# NIPSNAP1 – nipsnap homolog 1 (C. elegans), Equus caballus [A0A3Q2H329]

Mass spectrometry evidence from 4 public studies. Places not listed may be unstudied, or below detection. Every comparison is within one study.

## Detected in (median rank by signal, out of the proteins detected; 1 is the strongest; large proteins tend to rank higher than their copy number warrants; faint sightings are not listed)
- endometrium  no. 440 of 2000 (1 study)
- left atrium  no. 610 of 3100 (3 studies, 610 to 1500)
- right atrium  no. 1000 of 3900 (2 studies, 610 to 1400)
- left ventricle  no. 1500 of 3600 (2 studies, 800 to 2100)
- right ventricle  no. 1800 of 4600 (1 study)